# Xenopus tropicalis map2k1, Mitogen-activated protein kinase kinase 1

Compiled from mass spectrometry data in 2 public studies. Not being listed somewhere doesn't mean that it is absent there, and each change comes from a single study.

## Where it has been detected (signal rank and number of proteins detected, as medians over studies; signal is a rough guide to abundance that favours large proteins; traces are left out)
embryo — #550 of 1900 (1 study)
toe tip — #730 of 2300 (1 study)
toe tip with claw — #850 of 2100 (1 study)
back skin — #880 of 2100 (1 study)